== Mouse spleen metabolites after 7 Gy total-body irradiation (negative-mode LC-MS) ==

Mice given saline infusions as a control for iron loading were exposed to 7 Gy of cesium-137 gamma radiation in two fractions three hours apart, or left unirradiated. Spleens were collected four days later and analysed by LC-MS in negative ion mode. Ionizing radiation kills dividing hematopoietic cells and lymphocytes, which shrinks the spleen within days.

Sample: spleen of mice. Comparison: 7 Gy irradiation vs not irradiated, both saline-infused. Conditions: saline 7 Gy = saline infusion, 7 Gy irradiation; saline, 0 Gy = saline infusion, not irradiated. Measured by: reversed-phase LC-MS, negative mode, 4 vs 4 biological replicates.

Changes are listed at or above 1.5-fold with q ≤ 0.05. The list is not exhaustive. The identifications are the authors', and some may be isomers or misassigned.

Of 85 compounds tested, 7 were higher and 7 lower in “saline 7 Gy” than in “saline, 0 Gy”.

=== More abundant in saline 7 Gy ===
Molecule	Fold change
N-Acetylcitrulline	4.9×
6-Phosphogluconolactone	4.1×
Glucose	2×
N-Acetylneuraminic acid	1.9×
N-Glycolylneuraminic acid	1.8×
5,6-Dihydrothymine	1.8×
UMP	1.7×

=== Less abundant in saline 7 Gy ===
Molecule	Fold change
Quinolinic acid	5.1×
Thymidine	4.7×
ADP	2.6×
IMP	1.9×
Arabitol or Xylitol or Ribitol	1.9×
Xanthine	1.7×
Phosphoethanolamine	1.6×

Quinolinic acid and thymidine both fell about fivefold, and ADP and IMP also decreased. Free sialic acids, N-acetylneuraminic and N-glycolylneuraminic acid, rose along with glucose. The loss of lymphocytes likely changes the cell make-up of the tissue.